== F2EAU8 – Predicted protein, Hordeum vulgare ==

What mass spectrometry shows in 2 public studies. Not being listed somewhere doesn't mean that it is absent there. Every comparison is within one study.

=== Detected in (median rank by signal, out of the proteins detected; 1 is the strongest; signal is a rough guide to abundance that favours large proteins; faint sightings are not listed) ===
- root tip  #140 of 3900 (1 study)
- shoot  #550 of 1800 (1 study)
- root  #640 of 1900 (1 study)

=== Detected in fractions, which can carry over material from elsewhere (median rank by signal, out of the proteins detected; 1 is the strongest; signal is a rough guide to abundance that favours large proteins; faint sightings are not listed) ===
- root tip, chromosome-depleted fraction  #220 of 4200 (1 study)
- root tip, chromosomes  #410 of 3400 (1 study)